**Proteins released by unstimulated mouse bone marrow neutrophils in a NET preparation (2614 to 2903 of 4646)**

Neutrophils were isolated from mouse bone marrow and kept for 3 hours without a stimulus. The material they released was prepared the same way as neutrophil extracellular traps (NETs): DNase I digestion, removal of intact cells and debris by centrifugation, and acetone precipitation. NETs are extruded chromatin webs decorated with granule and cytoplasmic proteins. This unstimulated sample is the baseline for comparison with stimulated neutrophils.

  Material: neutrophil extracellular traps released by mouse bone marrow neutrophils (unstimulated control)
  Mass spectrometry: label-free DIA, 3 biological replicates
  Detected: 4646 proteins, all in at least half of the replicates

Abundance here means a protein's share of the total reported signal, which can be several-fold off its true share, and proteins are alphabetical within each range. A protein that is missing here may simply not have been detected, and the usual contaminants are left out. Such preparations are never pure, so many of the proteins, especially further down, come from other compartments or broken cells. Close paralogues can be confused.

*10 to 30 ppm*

| Symbol | Accession | Protein name | Usual location |
| --- | --- | --- | --- |
| Abcf2 | Q99LE6 | ATP-binding cassette sub-family F member 2 |  |
| Acaa1a | Q921H8 | 3-ketoacyl-CoA thiolase A, peroxisomal | peroxisome |
| Acacb/Acaca | E9Q4Z2 | Acetyl-CoA carboxylase 2 | mitochondrion |
| Acot9 | Q9R0X4 | Acyl-coenzyme A thioesterase 9, mitochondrial | mitochondrion |
| Acss2 | Q9QXG4 | Acetyl-coenzyme A synthetase, cytoplasmic | cytoplasm and cytosol |
| Ado | Q6PDY2 | 2-aminoethanethiol dioxygenase |  |
| Akap10 | O88845 | A-kinase anchor protein 10, mitochondrial | mitochondrion and membrane |
| Akt2 | Q60823 | RAC-beta serine/threonine-protein kinase | cytoplasm and nucleus |
| Aoah | O35298 | Acyloxyacyl hydrolase | secreted and cytoplasmic vesicle |
| Apmap | Q9D7N9 | Adipocyte plasma membrane-associated protein | membrane |
| Apoh | Q01339 | Beta-2-glycoprotein 1 | secreted |
| Araf | P04627 | Serine/threonine-protein kinase A-Raf |  |
| Arfip1 | G5E8V9 | Arfaptin-1 | Golgi |
| Arg2 | O08691 | Arginase-2, mitochondrial | mitochondrion |
| Arl1 | P61211 | ADP-ribosylation factor-like protein 1 | Golgi and membrane |
| Arl6ip5 | Q8R5J9 | PRA1 family protein 3 | endoplasmic reticulum and cell membrane |
| Atp2a2 | O55143 | Sarcoplasmic/endoplasmic reticulum calcium ATPase 2 | endoplasmic reticulum and sarcoplasmic reticulum membrane |
| Atp5f1e | P56382 | ATP synthase F(1) complex subunit epsilon, mitochondrial | mitochondrion |
| Baz1a | O88379 | Bromodomain adjacent to zinc finger domain protein 1A | nucleus |
| Birc6 | O88738 | Dual E2 ubiquitin-conjugating enzyme/E3 ubiquitin-protein ligase BIRC6 | Golgi and endosome |
| Bloc1s1 | O55102 | Biogenesis of lysosome-related organelles complex 1 subunit 1 | mitochondrion and cytoplasm |
| Bpgm | P15327 | Bisphosphoglycerate mutase |  |
| Brox | Q8K2Q7 | BRO1 domain-containing protein BROX | nucleus |
| Btf3 | Q64152 | Transcription factor BTF3 | cytoplasm and nucleus |
| C2cd5 | Q7TPS5 | C2 domain-containing protein 5 | cytoplasmic vesicle membrane and cytoplasm |
| Capn2 | O08529 | Calpain-2 catalytic subunit | cytoplasm and cell membrane |
| Carm1 | Q9WVG6 | Histone-arginine methyltransferase CARM1 | nucleus and cytoplasm |
| Cc2d1a | Q8K1A6 | Coiled-coil and C2 domain-containing protein 1A | cytoplasm and nucleus |
| Ccdc25 | Q78PG9 | Coiled-coil domain-containing protein 25 | cell membrane and endomembrane system |
| Ccs | Q9WU84 | Copper chaperone for superoxide dismutase | cytoplasm |
| Cd163 | Q2VLH6 | Scavenger receptor cysteine-rich type 1 protein M130 | secreted and cell membrane |
| Cd2bp2 | Q9CWK3 | CD2 antigen cytoplasmic tail-binding protein 2 | cytoplasm and nucleus |
| Cdc16 | Q8R349 | Cell division cycle protein 16 homolog |  |
| Cdh11 | P55288 | Cadherin-11 | cell membrane |
| Cfap20 | Q8BTU1 | Cilia- and flagella-associated protein 20 | nucleus and cytoplasm |
| Chit1 | Q9D7Q1 | Chitotriosidase-1 | secreted and lysosome |
| Chmp2b | Q8BJF9 | Charged multivesicular body protein 2b | cytoplasm and cytosol |
| Ciao2a | Q9DCL2 | Cytosolic iron-sulfur assembly component 2A | cytoplasm |
| Ciao2b | Q9D187 | Cytosolic iron-sulfur assembly component 2B | nucleus and cytoplasm |
| Clic4 | Q9QYB1 | Chloride intracellular channel protein 4 | cytoplasm and cytoskeleton |
| Clp1 | Q99LI9 | Polyribonucleotide 5'-hydroxyl-kinase Clp1 | nucleus |
| Cnot3 | Q8K0V4 | CCR4-NOT transcription complex subunit 3 | nucleus and cytoplasm |
| Cnot9 | Q9JKY0 | CCR4-NOT transcription complex subunit 9 | nucleus and cytoplasm |
| Cog5 | Q8C0L8 | Conserved oligomeric Golgi complex subunit 5 | cytoplasm and cytosol |
| Cog8 | Q9JJA2 | Conserved oligomeric Golgi complex subunit 8 | Golgi |
| Commd2 | Q8BXC6 | COMM domain-containing protein 2 | cytoplasm |
| Cpsf4 | Q8BQZ5 | Cleavage and polyadenylation specificity factor subunit 4 | nucleus |
| Cryz | P47199 | Quinone oxidoreductase | cytoplasm |
| Ctcf | Q61164 | Transcriptional repressor CTCF | nucleus and nucleoplasm |
| Ctnna1 | P26231 | Catenin alpha-1 | cytoplasm and cytoskeleton |
| Cutc | Q9D8X1 | Copper homeostasis protein cutC homolog | cytoplasm and nucleus |
| Cwf19l1 | Q8CI33 | CWF19-like protein 1 |  |
| Dapp1 | Q9QXT1 | Dual adapter for phosphotyrosine and 3-phosphotyrosine and 3-phosphoinositide | cytoplasm and membrane |
| Dcaf7 | P61963 | DDB1- and CUL4-associated factor 7 | cytoplasm and nucleus |
| Dctn6 | Q9WUB4 | Dynactin subunit 6 | cytoplasm and cytoskeleton |
| Dctpp1 | Q9QY93 | dCTP pyrophosphatase 1 | cytoplasm and cytosol |
| Dcxr | Q91X52 | L-xylulose reductase | membrane and apical cell membrane |
| Dennd10 | Q9D8N2 | DENN domain-containing protein 10 | late endosome |
| Dffa | O54786 | DNA fragmentation factor subunit alpha | cytoplasm |
| Dgkg | Q91WG7 | Diacylglycerol kinase gamma | membrane and cytoplasm |
| Dgkz | Q80UP3 | Diacylglycerol kinase zeta | nucleus and cytoplasm |
| Dhdh | Q9DBB8 | Trans-1,2-dihydrobenzene-1,2-diol dehydrogenase |  |
| Dmap1 | Q9JI44 | DNA methyltransferase 1-associated protein 1 | nucleus and cytoplasm |
| Dnajb1 | Q9QYJ3 | DnaJ homolog subfamily B member 1 | cytoplasm and nucleus |
| Dop1b | Q3UHQ6 | Protein DOP1B | early endosome membrane and Golgi |
| Dr1 | Q91WV0 | Protein Dr1 | nucleus |
| Dynlt1 | P51807 | Dynein light chain Tctex-type 1 | Golgi and cytoplasm |
| Dyrk1a | Q61214 | Dual specificity tyrosine-phosphorylation-regulated kinase 1A | nucleus |
| Echdc1 | Q9D9V3 | Ethylmalonyl-CoA decarboxylase | cytoplasm and cytosol |
| Eci1 | P42125 | Enoyl-CoA delta isomerase 1, mitochondrial | mitochondrion |
| Eif2ak2 | Q03963 | Interferon-induced, double-stranded RNA-activated protein kinase | cytoplasm and nucleus |
| Elp3 | Q9CZX0 | Elongator complex protein 3 | cytoplasm and nucleus |
| Engase | Q8BX80 | Cytosolic endo-beta-N-acetylglucosaminidase | cytoplasm and cytosol |
| Ep300 | B2RWS6 | Histone acetyltransferase p300 | cytoplasm and nucleus |
| Erc1 | Q99MI1 | ELKS/Rab6-interacting/CAST family member 1 | cytoplasm and cytoskeleton |
| Ermp1 | Q3UVK0 | Endoplasmic reticulum metallopeptidase 1 | endoplasmic reticulum |
| Exoc6 | Q8R313 | Exocyst complex component 6 | cytoplasm and perinuclear region |
| Exosc4 | Q921I9 | Exosome complex component RRP41 | cytoplasm and nucleus |
| Fam114a2 | Q8VE88 | Protein FAM114A2 |  |
| Fam76b | Q80XP8 | Protein FAM76B | nucleus |
| Fbxw11 | Q5SRY7 | F-box/WD repeat-containing protein 11 | cytoplasm and nucleus |
| Fhip1b | Q3U2I3 | FHF complex subunit HOOK-interacting protein 1B |  |
| Frmd8 | Q3UFK8 | FERM domain-containing protein 8 | cytoplasm and cytosol |
| Fxr1 | Q61584 | RNA-binding protein FXR1 | cytoplasm and cytoplasmic ribonucleoprotein granule |
| Gamt | O35969 | Guanidinoacetate N-methyltransferase | cell projection and microvillus |
| Ganc | Q8BVW0 | Neutral alpha-glucosidase C |  |
| Gbf1 | Q6DFZ1 | Golgi-specific brefeldin A-resistance guanine nucleotide exchange factor 1 | Golgi and endoplasmic reticulum |
| Ggct | Q9D7X8 | Gamma-glutamylcyclotransferase |  |
| Gnpda2 | Q9CRC9 | Glucosamine-6-phosphate deaminase 2 | cytoplasm |
| Golph3 | Q9CRA5 | Golgi phosphoprotein 3 | Golgi and mitochondrion |
| Gstm4 | Q8R5I6 | Glutathione S-transferase Mu 4 | cytoplasm |
| Hadh | Q61425 | Hydroxyacyl-coenzyme A dehydrogenase, mitochondrial | mitochondrion and nucleus |
| Hdac2 | P70288 | Histone deacetylase 2 | nucleus and cytoplasm |
| Hemgn | Q9ERZ0 | Hemogen | nucleus |
| Hexim1 | Q8R409 | Protein HEXIM1 | nucleus and cytoplasm |
| Hmgcl | P38060 | Hydroxymethylglutaryl-CoA lyase, mitochondrial | mitochondrion and peroxisome |
| Hspa1b/Hspa1a | P17879 | Heat shock 70 kDa protein 1B | cytoplasm and cytoskeleton |
| Hspbp1 | Q99P31 | Hsp70-binding protein 1 |  |
| Htatip2 | Q9Z2G9 | Protein HTATIP2 | cytoplasm |
| Htatsf1 | Q8BGC0 | 17S U2 SnRNP complex component HTATSF1 | nucleus and chromosome |
| Htra2 | Q9JIY5 | Serine protease HTRA2, mitochondrial | mitochondrion |
| Hypk | Q9CR41 | Huntingtin-interacting protein K | nucleus and cytoplasm |
| Ikbkb | O88351 | Inhibitor of nuclear factor kappa-B kinase subunit beta | cytoplasm and nucleus |
| Iqsec1 | Q8R0S2 | IQ motif and SEC7 domain-containing protein 1 | cytoplasm and nucleus |
| Irf2 | P23906 | Interferon regulatory factor 2 | nucleus |
| Irgq | Q8VIM9 | Immunity-related GTPase family Q protein | lysosome and cytoplasmic vesicle |
| Isy1 | Q69ZQ2 | Pre-mRNA-splicing factor ISY1 homolog | nucleus |
| Ivd | Q9JHI5 | Isovaleryl-CoA dehydrogenase, mitochondrial | mitochondrion |
| Iws1 | Q8C1D8 | Protein IWS1 homolog | nucleus |
| Kdm1a | Q6ZQ88 | Lysine-specific histone demethylase 1A | nucleus and chromosome |
| Khk | A0A0J9YTU1 | Ketohexokinase |  |
| Kif13a | Q9EQW7 | Kinesin-like protein KIF13A | Golgi and cytoplasm |
| Kifc5b | E9PUA5 | Kinesin-like protein |  |
| Klhdc4 | Q921I2 | Kelch domain-containing protein 4 |  |
| Kpna1 | Q60960 | Importin subunit alpha-5 | cytoplasm and nucleus |
| Lage3 | Q9CR70 | EKC/KEOPS complex subunit Lage3 | cytoplasm and nucleus |
| Lamtor3 | O88653 | Ragulator complex protein LAMTOR3 | late endosome membrane |
| Lima1 | Q9ERG0 | LIM domain and actin-binding protein 1 | cytoplasm and cell junction |
| Lmtk2 | Q3TYD6 | Serine/threonine-protein kinase LMTK2 | membrane |
| Lrmda | Q9D9B4 | Leucine-rich melanocyte differentiation-associated protein |  |
| Lrpap1 | P55302 | Alpha-2-macroglobulin receptor-associated protein | rough endoplasmic reticulum lumen and endoplasmic reticulum |
| Macf1 | Q9QXZ0 | Microtubule-actin cross-linking factor 1, isoforms 1/2/3/4 | cytoplasm and cytoskeleton |
| Maea | Q4VC33 | E3 ubiquitin-protein transferase MAEA | cytoplasm and nucleus |
| Malt1 | Q2TBA3 | Mucosa-associated lymphoid tissue lymphoma translocation protein 1 homolog | cytoplasm and perinuclear region |
| Map4k2 | Q61161 | Mitogen-activated protein kinase kinase kinase kinase 2 | cytoplasm and basolateral cell membrane |
| Mapk7 | Q9WVS8 | Mitogen-activated protein kinase 7 | cytoplasm and nucleus |
| Mecp2 | Q9Z2D6 | Methyl-CpG-binding protein 2 | nucleus |
| Mindy1 | Q76LS9 | Ubiquitin carboxyl-terminal hydrolase MINDY-1 |  |
| Mocs3 | A2BDX3 | Adenylyltransferase and sulfurtransferase MOCS3 | cytoplasm and cytosol |
| Mospd2 | Q9CWP6 | Motile sperm domain-containing protein 2 | endoplasmic reticulum |
| Mroh1 | E0CZ22 | Maestro heat-like repeat-containing protein family member 1 | lysosome |
| Mtor | Q9JLN9 | Serine/threonine-protein kinase mTOR | lysosome and endoplasmic reticulum |
| Mxd1 | P50538 | Max dimerization protein 1 | nucleus |
| Mycbp2 | Q7TPH6 | E3 ubiquitin-protein ligase MYCBP2 | nucleus and cell projection |
| Myh4 | Q5SX39 | Myosin-4 | cytoplasm and myofibril |
| Myh8/Myh4 | P13542 | Myosin-8 | cytoplasm and myofibril |
| Myl9 | Q9CQ19 | Myosin regulatory light polypeptide 9 | cytoplasm and cytoskeleton |
| Naa25 | Q8BWZ3 | N-alpha-acetyltransferase 25, NatB auxiliary subunit | cytoplasm |
| Naa50 | Q6PGB6 | N-alpha-acetyltransferase 50 | cytoplasm and nucleus |
| Naip2 | Q9QUK4 | Baculoviral IAP repeat-containing protein 1b |  |
| Ncaph2 | Q8BSP2 | Condensin-2 complex subunit H2 | nucleus |
| Ncor1 | Q60974 | Nuclear receptor corepressor 1 | nucleus |
| Nde1/Ndel1 | Q9CZA6 | Nuclear distribution protein nudE homolog 1 | cytoplasm and cytoskeleton |
| Nedd9 | O35177 | Enhancer of filamentation 1 | cytoplasm and cell cortex |
| Nelfb | Q8C4Y3 | Negative elongation factor B | nucleus |
| Ngly1 | Q9JI78 | Peptide-N(4)-(N-acetyl-beta-glucosaminyl)asparagine amidase | cytoplasm |
| Nipbl | Q6KCD5 | Nipped-B-like protein | nucleus and chromosome |
| Nmi | O35309 | N-myc-interactor | cytoplasm and nucleus |
| Nolc1 | E9Q5C9 | Nucleolar and coiled-body phosphoprotein 1 | nucleus and nucleolus |
| Nsd3 | Q6P2L6 | Histone-lysine N-methyltransferase NSD3 | nucleus and chromosome |
| Nup210 | Q9QY81 | Nuclear pore membrane glycoprotein 210 | nucleus and nuclear pore complex |
| Nup37 | Q9CWU9 | Nucleoporin Nup37 | chromosome and centromere |
| Olfml2b | Q3V1G4 | Olfactomedin-like protein 2B | secreted |
| Olr1 | Q9EQ09 | Oxidized low-density lipoprotein receptor 1 | cell membrane and membrane raft |
| Otud4 | B2RRE7 | OTU domain-containing protein 4 | cytoplasm and nucleus |
| Otud6b | Q8K2H2 | Deubiquitinase OTUD6B |  |
| Ovca2 | Q9D7E3 | Esterase OVCA2 |  |
| Pafah2 | Q8VDG7 | Platelet-activating factor acetylhydrolase 2, cytoplasmic | cytoplasm and membrane |
| Papola | Q61183 | Poly(A) polymerase alpha | nucleus |
| Parp3 | Q3ULW8 | Protein mono-ADP-ribosyltransferase PARP3 | nucleus and chromosome |
| Pcif1 | P59114 | mRNA (2'-O-methyladenosine-N(6)-)-methyltransferase | nucleus |
| Pcyt2 | Q922E4 | Ethanolamine-phosphate cytidylyltransferase |  |
| Pde6d | O55057 | Retinal rod rhodopsin-sensitive cGMP 3',5'-cyclic phosphodiesterase subunit delta | cytoplasm and cytosol |
| Pdpk1 | Q9Z2A0 | 3-phosphoinositide-dependent protein kinase 1 | cytoplasm and nucleus |
| Pelp1 | Q9DBD5 | Proline-, glutamic acid- and leucine-rich protein 1 | nucleus and nucleolus |
| Pex5 | O09012 | Peroxisomal targeting signal 1 receptor | cytoplasm and cytosol |
| Pggt1b | Q8BUY9 | Geranylgeranyl transferase type-1 subunit beta |  |
| Pih1d1 | Q9CQJ2 | PIH1 domain-containing protein 1 | nucleus |
| Pik3ap1 | Q9EQ32 | Phosphoinositide 3-kinase adapter protein 1 | cytoplasm and cell membrane |
| Pik3r4 | Q8VD65 | Phosphoinositide 3-kinase regulatory subunit 4 | late endosome and cytoplasmic vesicle |
| Pip4k2b | Q80XI4 | Phosphatidylinositol 5-phosphate 4-kinase type-2 beta | endoplasmic reticulum and cell membrane |
| Pklr | P53657 | Pyruvate kinase PKLR |  |
| Pmvk | Q9D1G2 | Phosphomevalonate kinase | cytoplasm and cytosol |
| Pof1b | Q8K4L4 | Protein POF1B | cell junction and tight junction |
| Pofut1 | Q91ZW2 | GDP-fucose protein O-fucosyltransferase 1 | endoplasmic reticulum |
| Pola1 | P33609 | DNA polymerase alpha catalytic subunit | nucleus and cytoplasm |
| Pola2 | P33611 | DNA polymerase alpha subunit B | nucleus |
| Ppm1h | Q3UYC0 | Protein phosphatase 1H | nucleus and cytoplasm |
| Ppm1m | Q8BU27 | Protein phosphatase 1M | nucleus |
| Prkab1 | Q9R078 | 5'-AMP-activated protein kinase subunit beta-1 |  |
| Prkra | Q9WTX2 | Interferon-inducible double-stranded RNA-dependent protein kinase activator A | cytoplasm and perinuclear region |
| Prp4k | Q61136 | Serine/threonine-protein kinase PRP4 homolog | nucleus and chromosome |
| Prrc2a | Q7TSC1 | Protein PRRC2A | cytoplasm and nucleus |
| Prss34 | A0AAA9WVZ7 | Protease, serine 34 |  |
| Prxl2b | Q9DB60 | Prostamide/prostaglandin F synthase | cytoplasm and cytosol |
| Ptpn1 | P35821 | Tyrosine-protein phosphatase non-receptor type 1 | endoplasmic reticulum |
| Ptpn23 | Q6PB44 | Tyrosine-protein phosphatase non-receptor type 23 | nucleus and cytoplasm |
| Ptrhd1 | D3Z4S3 | Putative peptidyl-tRNA hydrolase PTRHD1 |  |
| Pttg1ip | Q8R143 | Pituitary tumor-transforming gene 1 protein-interacting protein | cell membrane and cytoplasm |
| Rab1a | P62821 | Ras-related protein Rab-1A | Golgi and endoplasmic reticulum |
| Ralgapb | Q8BQZ4 | Ral GTPase-activating protein subunit beta |  |
| Rap2c | Q8BU31 | Ras-related protein Rap-2c | cytoplasm and recycling endosome membrane |
| Rbbp6 | P97868 | E3 ubiquitin-protein ligase RBBP6 | nucleus and nucleolus |
| Rbm27 | Q5SFM8 | RNA-binding protein 27 | cytoplasm and nucleus |
| Rchy1 | Q9CR50 | RING finger and CHY zinc finger domain-containing protein 1 | nucleus and cytoplasm |
| Renbp | P82343 | N-acylglucosamine 2-epimerase |  |
| Rfc1 | P35601 | Replication factor C subunit 1 | nucleus |
| Rgs18 | Q99PG4 | Regulator of G-protein signaling 18 | cytoplasm |
| Rilpl2 | Q99LE1 | RILP-like protein 2 | cytoplasm and cytosol |
| Ripk3 | Q9QZL0 | Receptor-interacting serine/threonine-protein kinase 3 | cytoplasm and cytosol |
| Rmnd5a | Q80YQ8 | E3 ubiquitin-protein ligase RMND5A | nucleus and nucleoplasm |
| Rnf113a1 | Q14B01 | Ring finger protein 113A2 |  |
| Rnf25 | Q9QZR0 | E3 ubiquitin-protein ligase RNF25 | cytoplasm |
| Rnf40 | Q3U319 | E3 ubiquitin-protein ligase BRE1B | nucleus |
| Rnf7 | Q9WTZ1 | RING-box protein 2 | cytoplasm and nucleus |
| Rpa3 | Q9CQ71 | Replication protein A 14 kDa subunit | nucleus |
| Runx2 | Q08775 | Runt-related transcription factor 2 | nucleus and cytoplasm |
| Rybp | Q8CCI5 | RING1 and YY1-binding protein | nucleus and cytoplasm |
| Satb1 | Q60611 | DNA-binding protein SATB1 | nucleus and pml body |
| Sdf2l1 | Q9ESP1 | Stromal cell-derived factor 2-like protein 1 | endoplasmic reticulum |
| Sec24d | Q6NXL1 | SEC24 homolog D, COPII coat complex component |  |
| Selenoh | Q3UQA7 | Selenoprotein H |  |
| Setd3 | Q91WC0 | Actin-histidine N-methyltransferase | cytoplasm and nucleus |
| Sirt7 | Q8BKJ9 | NAD-dependent protein deacetylase sirtuin-7 | nucleus and nucleolus |
| Slc25a11 | Q9CR62 | Mitochondrial 2-oxoglutarate/malate carrier protein | mitochondrion |
| Slc27a4 | Q91VE0 | Long-chain fatty acid transport protein 4 | endoplasmic reticulum |
| Slc40a1 | Q9JHI9 | Ferroportin | cell membrane and basolateral cell membrane |
| Slc44a2 | Q8BY89 | Choline transporter-like protein 2 | cell membrane and mitochondrion |
| Smarca2 | Q6DIC0 | SWI/SNF-related matrix-associated actin-dependent regulator of chromatin subfamily A member 2 | nucleus |
| Sort1 | Q6PHU5 | Sortilin | Golgi and endosome membrane |
| Sp1 | O89090 | Transcription factor Sp1 | nucleus and cytoplasm |
| Spag7 | Q7TNE3 | Sperm-associated antigen 7 | nucleus |
| Spag9 | Q58A65 | C-Jun-amino-terminal kinase-interacting protein 4 | cytoplasm and perinuclear region |
| Spcs2 | Q9CYN2 | Signal peptidase complex subunit 2 | endoplasmic reticulum |
| Spen | Q62504 | Msx2-interacting protein | nucleus |
| Srpk1 | O70551 | SRSF protein kinase 1 | cytoplasm and nucleus |
| Ssbp1 | Q9CYR0 | Single-stranded DNA-binding protein, mitochondrial | mitochondrion |
| Ssna1 | Q9JJ94 | Microtubule nucleation factor SSNA1 | nucleus and cytoplasm |
| Strn3 | Q9ERG2 | Striatin-3 | cytoplasm and membrane |
| Stx12 | Q9ER00 | Syntaxin-12 | endosome membrane and Golgi |
| Stx4 | P70452 | Syntaxin-4 | cell membrane and cell projection |
| Taf12 | Q8VE65 | Transcription initiation factor TFIID subunit 12 | nucleus |
| Taf5 | Q8C092 | Transcription initiation factor TFIID subunit 5 | nucleus |
| Tax1bp1 | Q3UKC1 | Tax1-binding protein 1 homolog | cytoplasm and mitochondrion |
| Tbc1d24 | Q3UUG6 | TBC1 domain family member 24 | cell membrane and cytoplasm |
| Tbc1d2b | Q3U0J8 | TBC1 domain family member 2B | early endosome |
| Tbc1d5 | Q80XQ2 | TBC1 domain family member 5 | endosome membrane and cytoplasmic vesicle |
| Tbck | Q8BM85 | TBC domain-containing protein kinase-like protein | cytoplasm and cytoskeleton |
| Tbl1xr1 | Q8BHJ5 | F-box-like/WD repeat-containing protein TBL1XR1 | nucleus |
| Tcp11l2 | Q8K1H7 | T-complex protein 11-like protein 2 | cytoplasm and cytoskeleton |
| Tdp1 | Q8BJ37 | Tyrosyl-DNA phosphodiesterase 1 | nucleus and cytoplasm |
| Tecr | Q9CY27 | Very-long-chain enoyl-CoA reductase | endoplasmic reticulum |
| Thap11 | Q9JJD0 | THAP domain-containing protein 11 | nucleus and cytoplasm |
| Thoc5 | Q8BKT7 | THO complex subunit 5 homolog | nucleus and cytoplasm |
| Timm8b | P62077 | Mitochondrial import inner membrane translocase subunit Tim8 B | mitochondrion |
| Tlk2/Tlk1 | O55047 | Serine/threonine-protein kinase tousled-like 2 | nucleus and nucleoplasm |
| Tmem43 | Q9DBS1 | Transmembrane protein 43 | endoplasmic reticulum and nucleus |
| Tmem63a | Q91YT8 | Mechanosensitive cation channel TMEM63A | lysosome and early endosome membrane |
| Tmx1 | Q8VBT0 | Thioredoxin-related transmembrane protein 1 | endoplasmic reticulum and mitochondrion |
| Tnip1 | Q9WUU8 | TNFAIP3-interacting protein 1 | cytoplasm and nucleus |
| Tnks1bp1 | P58871 | 182 kDa tankyrase-1-binding protein | nucleus and cytoplasm |
| Tpm2 | P58774 | Tropomyosin beta chain | cytoplasm and cytoskeleton |
| Traf6 | P70196 | TNF receptor-associated factor 6 | cytoplasm and cell cortex |
| Trappc11 | B2RXC1 | Trafficking protein particle complex subunit 11 | Golgi |
| Trappc2l | Q9JME7 | Trafficking protein particle complex subunit 2-like protein | cytoplasm and perinuclear region |
| Trappc8 | A0A286YCX6 | Trafficking protein particle complex 8 |  |
| Trappc9 | Q3U0M1 | Trafficking protein particle complex subunit 9 | Golgi and endoplasmic reticulum |
| Trem3 | Q9JKE1 | Triggering receptor expressed on myeloid cells 3 | cell membrane |
| Trim12a | Q99PQ1 | Tripartite motif-containing protein 12A | cytoplasm |
| Ttc1 | Q91Z38 | Tetratricopeptide repeat protein 1 |  |
| Uap1 | Q91YN5 | UDP-N-acetylhexosamine pyrophosphorylase | cytoplasm and cytosol |
| Ubr2 | Q6WKZ8 | E3 ubiquitin-protein ligase UBR2 | nucleus and chromosome |
| Ubr5 | Q80TP3 | E3 ubiquitin-protein ligase UBR5 | nucleus and cytoplasm |
| Ulk3 | Q3U3Q1 | Serine/threonine-protein kinase ULK3 | cytoplasm |
| Usp8 | Q80U87 | Ubiquitin carboxyl-terminal hydrolase 8 | cytoplasm and nucleus |
| Vdac1 | Q60932 | Non-selective voltage-gated ion channel VDAC1 | mitochondrion and cell membrane |
| Vdac3 | Q60931 | Non-selective voltage-gated ion channel VDAC3 | mitochondrion and membrane |
| Vma22 | Q8VE99 | Vacuolar ATPase assembly protein VMA22 | endosome and lysosome |
| Vps13c | Q8BX70 | Intermembrane lipid transfer protein VPS13C | mitochondrion and lipid droplet |
| Vps35l | Q8BWQ6 | VPS35 endosomal protein-sorting factor-like | membrane and endosome |
| Vps39 | Q8R5L3 | Vam6/Vps39-like protein | cytoplasm and lysosome |
| Vps51 | Q3UVL4 | Vacuolar protein sorting-associated protein 51 homolog | Golgi and recycling endosome |
| Wac | Q924H7 | WW domain-containing adapter protein with coiled-coil | nucleus |
| Wapl | Q65Z40 | Wings apart-like protein homolog | nucleus and chromosome |
| Washc1 | Q8VDD8 | WASH complex subunit 1 | early endosome membrane and recycling endosome membrane |
| Washc3 | Q9CR27 | WASH complex subunit 3 | early endosome |
| Wdhd1 | P59328 | WD repeat and HMG-box DNA-binding protein 1 | nucleus and nucleoplasm |
| Wdr44 | Q6NVE8 | WD repeat-containing protein 44 | cytoplasm and cytosol |
| Wtap | Q9ER69 | Pre-mRNA-splicing regulator WTAP | nucleus and nucleoplasm |
| Wwp2 | Q9DBH0 | NEDD4-like E3 ubiquitin-protein ligase WWP2 | nucleus |
| Xab2 | Q9DCD2 | Pre-mRNA-splicing factor SYF1 | nucleus |
| Xpo5 | Q924C1 | Exportin-5 | nucleus and cytoplasm |
| Xpot | Q9CRT8 | Exportin-T | nucleus and cytoplasm |
| Xrcc5 | P27641 | X-ray repair cross-complementing protein 5 | nucleus and nucleolus |
| Zfand6 | Q9DCH6 | AN1-type zinc finger protein 6 | cytoplasm |
| Zfp36 | P22893 | mRNA decay activator protein ZFP36 | nucleus and cytoplasm |
| Zfp62 | Q8C827 | Zinc finger protein 62 | nucleus |
| Znf22 | Q9ERU3 | Zinc finger protein 22 | nucleus |
| Zpr1 | Q62384 | Zinc finger protein ZPR1 | nucleus and cytoplasm |
| Zyg11b | Q3UFS0 | Protein zyg-11 homolog B |  |